# Intracellular metabolites in human BT-474 breast cancer cells after 0.1 µM rotenone versus vehicle

BT-474 human breast cancer cells were treated for 24 h with 0.1 µM rotenone, a mitochondrial complex I inhibitor, or with DMSO vehicle. Polar metabolites were extracted with cold methanol and measured by targeted HILIC tandem mass spectrometry. Inhibiting complex I stops NADH oxidation by the respiratory chain and so changes the cell's NADH/NAD+ balance.

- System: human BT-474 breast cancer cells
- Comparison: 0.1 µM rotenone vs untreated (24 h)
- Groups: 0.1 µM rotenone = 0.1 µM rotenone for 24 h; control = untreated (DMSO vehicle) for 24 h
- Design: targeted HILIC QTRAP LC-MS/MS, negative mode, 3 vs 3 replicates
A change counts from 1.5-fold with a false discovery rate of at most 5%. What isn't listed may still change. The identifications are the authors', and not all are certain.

Of 74 compounds tested, 12 were higher and 16 lower in “0.1 µM rotenone” than in “control”.

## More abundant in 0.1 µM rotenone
Lactic acid: 5.5-fold, 3/3 agree, q=1e-06; Cystine: 3.4-fold, 3/3 agree, q=0.003; Lysine: 3.3-fold, 3/3 agree, q=4e-06; NADH: 2.5-fold, 3/3 agree, q=0.003; Citrulline: 2.3-fold, 3/3 agree, q=9e-06; 4-Aminobenzoic acid: 2.2-fold, 3/3 agree, q=0.04; Propionic acid: 2-fold, 3/3 agree, q=4e-05; Lauroyl-CoA: 1.9-fold, 3/3 agree, q=0.02; Riboflavin: 1.9-fold, 3/3 agree, q=0.005; Arginine: 1.8-fold, 3/3 agree, q=0.0005; Valine: 1.7-fold, 3/3 agree, q=0.0001; Folic acid: 1.6-fold, 3/3 agree, q=0.009.

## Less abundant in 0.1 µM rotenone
Oxaloacetic acid: 24-fold, 3/3 agree, q=0.0001; Succinic acid: 21-fold, 3/3 agree, q=4e-06; Succinyl-CoA: 9.5-fold, 3/3 agree, q=4e-05; 2-Oxoglutaric acid: 9-fold, 3/3 agree, q=4e-06; Malonyl-CoA: 4.4-fold, 3/3 agree, q=7e-06; Propionyl-CoA: 4.1-fold, 3/3 agree, q=0.0001; Fumaric acid: 3.3-fold, 3/3 agree, q=4e-06; Malic acid: 2.7-fold, 3/3 agree, q=4e-06; Aspartic acid: 2.6-fold, 3/3 agree, q=3e-05; GSSG: 2.1-fold, 3/3 agree, q=0.04; Asparagine: 2-fold, 3/3 agree, q=0.0001; Glutamic acid: 2-fold, 3/3 agree, q=4e-05; Palmitoyl-CoA: 1.8-fold, 3/3 agree, q=0.01; Pantothenic acid: 1.8-fold, 3/3 agree, q=0.0004; myo-Inositol: 1.6-fold, 3/3 agree, q=0.0003; NAD+: 1.5-fold, 3/3 agree, q=0.0006.

The NADH/NAD+ balance shifts toward the reduced form, with NADH up 2.5-fold and NAD+ down 1.5-fold. Oxaloacetate, succinate, succinyl-CoA and 2-oxoglutarate drop between 9- and 24-fold. Lactate increases 5.5-fold.